Glycine max LOC100798197 (Large ribosomal subunit protein uL15/eL18 domain-containing protein)

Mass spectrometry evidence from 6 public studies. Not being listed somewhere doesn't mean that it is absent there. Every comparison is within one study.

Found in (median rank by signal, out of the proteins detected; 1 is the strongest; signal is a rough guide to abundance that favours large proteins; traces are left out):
* alternative protein food  rank 370 of 4300 (1 study)
* root  rank 750 of 5500 (1 study)
* tofu  rank 430 of 1300 (1 study)
* radicle  rank 730 of 3100 (1 study)
* miso (microbial community with Glycine max)  rank 480 of 1200 (1 study)
* leaf  rank 990 of 4500 (2 studies, 790 to 1200)

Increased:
* radicles of germinating soybean seeds | 50 mM CaCl2 vs water | 1.6-fold (n=3)

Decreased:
* first trifoliate leaves of soybean (Williams 82) seedlings grown hydroponically | low phosphate vs high phosphate | quantified only in High phosphate (n=3)